== Uncharacterized protein (PF3D7_1016000) in Plasmodium falciparum ==

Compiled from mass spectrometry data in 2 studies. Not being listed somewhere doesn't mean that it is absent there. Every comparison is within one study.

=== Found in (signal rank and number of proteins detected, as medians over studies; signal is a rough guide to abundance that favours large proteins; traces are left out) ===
• cultured cells  no. 2700 of 4200 (1 study)
• gametocytes  no. 3000 of 4300 (1 study)

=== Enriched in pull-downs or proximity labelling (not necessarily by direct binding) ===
• PhIL1-BirA-GFP with biotin vs wild-type 3D7 with biotin — streptavidin pull-downs from Plasmodium falciparum PfPhIL1-BirA-GFP blood-stage parasites vs streptavidin pull-downs from Plasmodium falciparum 3D7 blood-stage parasites — 4.4x (n=2)